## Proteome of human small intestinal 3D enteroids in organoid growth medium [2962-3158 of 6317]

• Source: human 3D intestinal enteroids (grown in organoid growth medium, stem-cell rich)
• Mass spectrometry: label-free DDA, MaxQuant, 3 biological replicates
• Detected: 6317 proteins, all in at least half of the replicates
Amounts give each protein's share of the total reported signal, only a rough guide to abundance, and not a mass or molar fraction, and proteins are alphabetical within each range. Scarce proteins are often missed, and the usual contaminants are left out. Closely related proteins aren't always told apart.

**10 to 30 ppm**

• ABCB10
• ACOT8
• ACYP1
• ADAM15
• AKAP8
• AKT1
• ALDH5A1
• ALDOB
• ANO6
• AP1M1
• AP3S1
• APOOL
• ASH2L
• ASMTL
• ATG5
• ATG9A
• ATP5PF
• ATXN2
• BAG2
• BCAS2
• BCL2L1
• CARD19
• CCDC43
• CDC42BPA
• CDC42BPG
• CDC73
• CDK11B
• CEACAM6
• CERT1
• CHCHD4
• CHCHD6
• CIAO2B
• CLDN2
• CLNS1A
• COL17A1
• COMTD1
• COQ5
• CRABP2
• CWC15
• DDAH2
• DECR2
• DFFA
• DHX36
• DIMT1
• DNAJC1
• DRAP1
• EIF4E2
• ELMOD2
• EMC3
• ERBB2
• ERCC4
• ERGIC2
• F8A1
• FAS
• FBLIM1
• FCGRT
• FMR1
• FN3KRP
• FOCAD
• FOXRED1
• GALC
• GALNT1
• GALNT6
• GALT
• GATAD2A
• GATAD2B
• GGA1
• GOLGA5
• GPA33
• GPX4
• GRIPAP1
• GSKIP
• HARS2
• HDAC2
• HEATR3
• HOOK2
• IFI35
• ILKAP
• IMP4
• INTS3
• IRF3
• ITGB6
• IVNS1ABP
• KIAA0319L
• KLK10
• LAS1L
• LCLAT1
• LDAH
• LIG1
• LIMD1
• LIPA
• LRATD2
• LSG1
• LSM1
• LZTFL1
• MAP2K3
• MAP3K20
• MECP2
• MGMT
• MICOS10
• MICOS13
• MON2
• MRPL2
• MRPL21
• MRPS11
• MRPS15
• MRPS17
• MSH3
• MT-ND1
• MTPAP
• MYEF2
• MYG1
• MYH11
• NAGK
• NDUFAF2
• NDUFB1
• NEK7
• NFKB2
• NFU1
• NHP2
• NIPSNAP3A
• NOP10
• NOP14
• NT5C3A
• NUDT16L1
• NUDT19
• NUDT2
• NUP88
• OPLAH
• PAPOLA/PAPOLB
• PARD6B
• PBX2
• PCDH1
• PCDHGB6/PCDHGB2/PCDHGB3
• PCYOX1L
• PDE5A
• PDK1
• PEX3
• PIK3R1
• PLEKHA7
• POLR1C
• PPIL1
• PPP2R5A
• PRAF2
• PRKAB1
• PRKAR1A
• PRP4K
• PRRC2A
• PRXL2B
• PTRH1
• QPCTL
• QSOX2
• RABAC1
• RANBP3
• RBM26
• RBX1
• REXO2
• RFC2
• RHOT1
• RNF20
• SBNO1
• SCAMP1
• SCD5
• SELENOI
• SF3B5
• SNTB2
• SPRYD4
• STK3
• SURF1
• TAOK3
• TATDN1
• THOC5
• TIMM9
• TMBIM6
• TMED1
• TMEM245
• TMEM30B
• TMEM97
• TNS4
• TRADD
• TRNT1
• TSPAN1
• TTC1
• TTC7A
• UFC1
• UNC119B
• USP4
• UTP14A
• UTP18
• UTP3
• VPS26B
• VPS36
• WASL
• WDR37
• WDR75
• ZDHHC13
• ZFPL1